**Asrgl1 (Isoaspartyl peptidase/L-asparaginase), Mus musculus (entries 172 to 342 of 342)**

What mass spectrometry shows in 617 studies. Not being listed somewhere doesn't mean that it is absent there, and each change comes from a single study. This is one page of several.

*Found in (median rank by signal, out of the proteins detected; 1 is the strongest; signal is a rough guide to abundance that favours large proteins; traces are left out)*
gastruloids; no. 2400 of 5000 (1 study)
Neuro-2a cells; no. 2900 of 7200 (2 studies, 2700 to 3200)
spermatocytes; no. 2900 of 7000 (1 study)
brown adipose tissue; no. 2300 of 4700 (7 studies, 1900 to 3200)
mini-oocytes; no. 2700 of 6000 (1 study)
glomeruli; no. 3400 of 9700 (1 study)
gonadal white adipocytes; no. 3000 of 7600 (1 study)
large intestine; no. 3000 of 7300 (1 study)
pancreatic cancer organoids; no. 2500 of 5100 (1 study)
activated B cells; no. 3100 of 7800 (2 studies, 2700 to 3500)
RAW264.7 cells; no. 2600 of 5300 (3 studies, 1600 to 3700)
peritoneal exudate cells; no. 2400 of 4700 (1 study)
Hoxb8 progenitor cells; no. 2500 of 4800 (1 study)
synovial fluid cells; no. 2000 of 3100 (1 study)
kidney glomerulus; no. 3400 of 8800 (1 study)
bone marrow neutrophils; no. 2300 of 4000 (3 studies, 1500 to 2300)
induced regulatory T cells; no. 2300 of 3800 (1 study)
pancreatic epithelial cells; no. 2700 of 5400 (1 study)
CGR8 cells; no. 2900 of 6000 (1 study)
adipose tissue; no. 3000 of 6500 (1 study)
lung; no. 3000 of 6300 (13 studies, middle half 2200 to 3200)
paw skin; no. 3200 of 6900 (2 studies, 2900 to 3400)
colon; no. 3400 of 8200 (4 studies, 2300 to 4700)
embryonic stem cells; no. 2800 of 5200 (19 studies, middle half 2500 to 3400)
NIH-3T3 cells; no. 2900 of 5800 (2 studies, 2600 to 3300)
Th2 cells; no. 3300 of 7200 (2 studies, 2600 to 3900)
forearm bone; no. 3100 of 6400 (1 study)
BMA3.1A7 cells; no. 2900 of 5500 (1 study)
kidney; no. 3000 of 5900 (15 studies, middle half 2700 to 3400)
glomerular endothelial cells; no. 2500 of 4000 (1 study)
intestine; no. 3100 of 6000 (4 studies, 1700 to 4200)
ML-1 cells; no. 3400 of 7000 (1 study)
muscle stem cells; no. 3100 of 5900 (2 studies, 2100 to 4100)
B16 cells; no. 3000 of 5600 (1 study)
alveolar type 2 cells; no. 2500 of 3700 (1 study)
hepatoma cells; no. 3900 of 8600 (1 study)
primary neurons; no. 4100 of 9200 (1 study)
head; no. 3300 of 5800 (1 study)
jejunum; no. 3800 of 7600 (2 studies, 2300 to 5200)
pelvis; no. 3400 of 6100 (1 study)
embryo; no. 3300 of 5700 (1 study)
cultured microglia; no. 3700 of 7000 (1 study)
somites; no. 3900 of 7500 (1 study)
calvaria; no. 3000 of 4600 (1 study)
pericytes; no. 3300 of 5000 (1 study)
embryonic fibroblasts; no. 4000 of 7300 (4 studies, 3500 to 4500)
anterior presomitic mesoderm; no. 4200 of 7500 (1 study)
posterior presomitic mesoderm; no. 4100 of 7400 (1 study)
small intestine; no. 4100 of 6900 (1 study)
cardiac outflow tract; no. 4000 of 6200 (1 study)
bone marrow-derived macrophages; no. 4100 of 6400 (4 studies, 3600 to 4400)
kidney tubules; no. 4000 of 6100 (2 studies, 3800 to 4300)
mammary xenograft tumor (Homo sapiens with Mus musculus); no. 4800 of 8100 (1 study)
blood myeloid cells; no. 4200 of 6000 (1 study)
colon epithelial cells; no. 5100 of 7700 (1 study)
spinal cord macrophages; no. 5600 of 8400 (1 study)

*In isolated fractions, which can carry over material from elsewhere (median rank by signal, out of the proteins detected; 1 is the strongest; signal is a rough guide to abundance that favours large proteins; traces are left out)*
hippocampus, cytosol; no. 370 of 7800 (1 study)
cortical cultures, culture medium (Mus musculus with Human alphaherpesvirus 1); no. 230 of 2600 (1 study)
cortical cultures, culture medium; no. 240 of 2500 (1 study)
cerebral cortex, cytosol; no. 450 of 8200 (1 study)
striatum, synaptosomes; no. 530 of 7800 (1 study)
retina outer nuclear layer, outer nuclear layer; no. 370 of 3200 (1 study)
hippocampus, soluble fraction; no. 260 of 1500 (1 study)
brain, synaptic vesicles; no. 410 of 3100 (1 study)
brain, synaptoneurosomes; no. 530 of 4300 (1 study)
testis, 80S ribosomes; no. 320 of 1400 (1 study)
retina photoreceptor segments, photoreceptor segments; no. 470 of 3000 (1 study)
cerebral cortex, synaptosomes; no. 700 of 6400 (2 studies, 690 to 710)
hippocampus, synaptosomes; no. 660 of 4800 (5 studies, 500 to 870)
skeletal muscle, soluble fraction; no. 540 of 3100 (1 study)
MH-S cells, extracellular vesicles; no. 640 of 4300 (1 study)
cerebral cortex, synaptoneurosomes; no. 740 of 5500 (2 studies, 580 to 890)
skeletal muscle, cytosol; no. 390 of 1500 (1 study)
brain, mitochondria; no. 540 of 2700 (2 studies, 430 to 650)
bone marrow, cytoplasm; no. 940 of 7300 (1 study)
frontal cortex, synaptosomes; no. 600 of 2800 (1 study)
hippocampus, P2 membrane fraction; no. 610 of 2900 (1 study)
astrocytes, culture medium; no. 670 of 3400 (1 study)
inferior colliculus, synaptosome-enriched P2 fraction; no. 790 of 4700 (1 study)
brain, membranes; no. 560 of 2300 (2 studies, 160 to 960)
gastrocnemius muscle, soluble fraction; no. 780 of 4300 (1 study)
synaptosomes; no. 650 of 3000 (1 study)
striatum, synaptic membranes; no. 600 of 2400 (1 study)
brain microvessels, microvascular fragments; no. 1200 of 9100 (1 study)
cortical neurons, membranes; no. 580 of 2100 (1 study)
brain, extracellular vesicles; no. 710 of 2900 (2 studies, 570 to 860)
cerebellum, synaptic membranes; no. 830 of 3000 (1 study)
brain and spinal cord, myelin; no. 1100 of 4400 (1 study)
mesothelial cells, cytosol; no. 1100 of 4200 (1 study)
heart left ventricle, soluble fraction; no. 1400 of 5500 (1 study)
gonadal white adipocytes, culture medium; no. 1700 of 6900 (1 study)

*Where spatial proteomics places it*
cytosol; E14TG2a cells
cytoplasm; liver

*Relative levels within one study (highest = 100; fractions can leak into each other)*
cerebellum 100, telencephalon 67, spleen 27, skeletal muscle 22, down to liver 10
brain 100, liver 9, kidney 9
thymus 100, spleen 68, lung 10
skeletal muscle 100, muscle-tendon junction 62, tendon 15
microglia 100, BV-2 cells 51, cultured microglia 8
brain 100, liver 19, kidney 13
brain 100, skeletal muscle 85, heart 73, spleen 18, down to kidney 6
dorsal spinal cord 100, sciatic nerve 79, dorsal root ganglion 36, paw skin 6
fractions of neural stem cells: cytosol 100, whole 45, nucleus 15

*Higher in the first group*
Eif4a1 knockout vs wild type, in splenic B cells from Cd23-cre mice activated for 24 h on CD40L-expressing feeder cells with IL-4: 1.7x (n=3)
MYCi361 vs untreated, both activated, in primary B cells from mouse lymph nodes: 1.8x (n=3)
TLR9 ligand added vs none, in wild-type B cells stimulated with anti-IgM and anti-CD40, in splenic CD23+ B cells from mice, purified and stimulated in vitro: 1.4x (n=4)
TLR9 ligand added vs none, in Rock1 knockout B cells stimulated with anti-IgM and anti-CD40, in splenic CD23+ B cells from mice, purified and stimulated in vitro: 1.3x (n=4)
4 weeks vs 1 week of age, in brain of C57BL/6J mice: 2.1x (n=9)
Zbed6 knockout vs wild type, in C2C12 mouse myoblast cells: 1.7x
72 h of epiblast-like cell induction vs untreated, in mouse embryonic stem cells (E14TG2a) differentiated towards epiblast-like cells: 1.7x (n=4)
Kdm5b knockout pool vs wild type, both with 50 mM ethanol for 24 h, in immortalized adult-derived mouse microglial (IMG) cells: 1.6x (n=3)
liver-specific Lonp1 knockout vs wild type, in liver of mice: 2.3x (n=3)
hepatocyte-specific Atg7 knockout vs control, in cytoplasmic fraction of livers from 3-month-old C57BL/6 mice: 2.3x
Bothrops jararaca venom (3 h) vs saline, in lung of mice: 1.9x (n=6)
Ndufs4 knockout vs non-targeting control, in allograft tumors of mouse melanoma cells grown in C57BL/6 mice: 1.8x (n=4)
CpG vs mock, in MutuDC dendritic cell line from mouse: 3.9x (n=3)
zygotene vs leptotene spermatocytes, in sorted male germ cells from mouse testis: 1.5x (n=3)
early pachytene vs zygotene spermatocytes, in sorted male germ cells from mouse testis: 1.9x (n=3)

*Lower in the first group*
LPS + IL-4 stimulation vs naive, in primary B cells from mouse lymph nodes, activated in culture: 2.3x (n=3)
activated vs naive, in primary B cells from mouse lymph nodes: 3.8x (n=3)
LPS and IL-4 (24 h) vs naive, in CD19+ B cells sorted from lymph nodes of adult C57BL/6 mice: 2.1x (n=3)
anti-CD40 + IL-4 (40 h) vs naive, in B cells purified from lymph nodes of adult C57BL/6 mice: 1.7x (n=3)
anti-IgM (40 h) vs naive, in B cells purified from lymph nodes of adult C57BL/6 mice: 2.6x (n=3)
anti-IgM + anti-CD40 (40 h) vs naive, in B cells purified from lymph nodes of adult C57BL/6 mice: 3x (n=3)
anti-IgM + anti-CD40 + IL-4 (40 h) vs naive, in B cells purified from lymph nodes of adult C57BL/6 mice: 3.1x (n=3)
anti-IgM + IL-4 (40 h) vs naive, in B cells purified from lymph nodes of adult C57BL/6 mice: 2.3x (n=3)
Compound 27 Elovl1 inhibitor (5 days) vs vehicle, in cytoplasmic fraction of bone marrow cells from INR leukemic mice co-cultured with bone marrow endothelial cells: 1.8x (n=3)
CD3/CD28 activation for 24 h vs non-stimulated, empty vector, in primary CD4+ T cells from mice transduced with an empty vector: 1.5x (n=4)
CD3/CD28 activation for 48 h vs non-stimulated, empty vector, in primary CD4+ T cells from mice transduced with an empty vector: 1.7x (n=4)
CD3/CD28 stimulation for 48 h vs not stimulated, Foxk1 knockout, in CD8+ T cells from wild-type mice: 2.7x (n=4)
CYLD-deficient vs wild-type, day 3 of reprogramming, in mouse embryonic fibroblasts and early iPSC colonies during reprogramming with Yamanaka factors: 3.4x (n=3)
CYLD-deficient vs wild-type, day 4 of reprogramming, in mouse embryonic fibroblasts and early iPSC colonies during reprogramming with Yamanaka factors: 2.6x (n=3)
4 weeks high-fat diet then 4 weeks chow vs 8 weeks regular chow, in epididymal visceral white adipose tissue of mice: 2x (n=5)
48 h vs 0 h, in mouse embryonic stem cell-derived gastruloids: 1.6x (n=3)
72 h vs 0 h, in mouse embryonic stem cell-derived gastruloids: 1.7x (n=3)
96 h vs 0 h, in mouse embryonic stem cell-derived gastruloids: 1.6x (n=3)
120 h vs 0 h, in mouse embryonic stem cell-derived gastruloids: 1.7x (n=3)
medium from Atg7 knockout adipocytes vs medium from wild type adipocytes, both on high-fat diet, in medium conditioned for 24 h by gonadal white adipose tissue adipocytes from high-fat-diet-fed mice: 2.1x (n=4)
heterozygous Chchd10 mutant knock-in vs wild type, in heart tissue of mice: 1.5x (n=4)
day 4 neutrophils vs day 0 progenitors, control cells, in neutrophils differentiated from mouse Hoxb8 cells for 4 days vs mouse Hoxb8 cell-derived progenitors, before differentiation: 1.9x (n=3)
transfected Kdo2-lipid A (1 ng/mL, 24 h) vs untreated, in immortalized bone-marrow-derived macrophages from mice: 1.8x (n=3)
Pam3CSK4 priming then transfected lipid IVa vs untreated, in immortalized bone-marrow-derived macrophages from mice: 1.7x (n=3)
wild-type Citrobacter rodentium infection vs uninfected, in intestinal epithelial cells isolated from the colon of mice: 2.2x (n=2)
p62 T352A knock-in vs p62 wild type, both with hepatocyte Atg7 knockout, in cytoplasmic fraction of livers from 3-month-old C57BL/6 mice: 1.9x
24 h activation with anti-CD3/CD28 vs resting, young mice, in naive CD4+ T cells purified from spleens of mice: 4.5x (n=3)
24 h 2D culture of primary hepatocytes vs whole liver, in primary hepatocytes isolated from liver of adult male C57BL/6NTac mice and 2D-cultured vs liver of adult male C57BL/6NTac mice: 1.9x (n=8)
AdipoR1 knockout vs wild type, in neural retina of mice: 1.7x (n=6)
rd10 retinal degeneration vs wild type, in retinas of young adult C57BL/6J mice raised in the dark until P28 then in cyclic light: 2x (n=6)
Ddx41 KI/KI knock-in vs wild type, in retina of mice: 1.6x (n=3)
Pkp2 conditional knockout vs control, in right ventricle of mice: 1.5x (n=5)
hypoxia vs normoxia, wild type, in murine T cells: 1.6x (n=4)
human aromatase overexpression (AROM+) vs wild type, in testis of 11-month-old male mice: 2.1x (n=3)
Mov10l1 conditional knockout vs littermate control, in testes of adult mice: 2.2x (n=5)
NHWD870 (4 mg/kg, 3 weeks) vs untreated, in testis of six-week-old male C57 mice: 1.6x (n=3)

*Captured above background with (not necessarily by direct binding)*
Arl13b-TurboID vs wild type without TurboID, in streptavidin pull-downs of biotinylated proteins from brain of adult mice: 3.7x (n=3)
Aldh1l1-TurboID astrocyte pull-down vs no-TurboID control pull-down, in streptavidin pull-downs from cortex of adult mice: 8x (n=5)

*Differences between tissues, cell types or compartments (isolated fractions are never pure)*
brain capillary fraction vs whole brain lysate, in Mus musculus: 5.5x lower (n=4)
isolated brain endothelial cells vs full brain tissue, in Mus musculus: 2.8x lower (n=4)
dorsal spinal cord vs dorsal root ganglia, in Mus musculus: 2.8x higher (n=6)
kidney vs brain, in Mus musculus: 11x lower (n=2)
kidney vs brain, in Mus musculus: 8.1x lower (n=2)
left atrium vs left ventricle, in heart tissue of mice: 1.6x lower (n=3)
liver vs brain, in Mus musculus: 11x lower (n=2)
liver vs brain, in Mus musculus: 5.5x lower (n=2)
lung vs liver, ZT7, in Mus musculus nuclear extract: 4.9x higher (n=3)
nucleus vs whole cell input, in mouse neural stem cells: 3.1x lower (n=4)
nucleus vs cytosol, in mouse neural stem cells: 7x lower (n=4)
right atrium vs right ventricle, in heart tissue of mice: 1.9x lower (n=3)
exosomes vs parental cell lysate, in Mus musculus T-cell blasts: 3.7x lower (n=3)
telencephalon vs cerebellum, in Mus musculus: 1.5x lower (n=4)
tendon vs central muscle, in soleus muscle of mice, dissected into parts: 6.8x lower (n=4)
tendon vs muscle-tendon junction, in soleus muscle of mice, dissected into parts: 4.5x lower (n=4)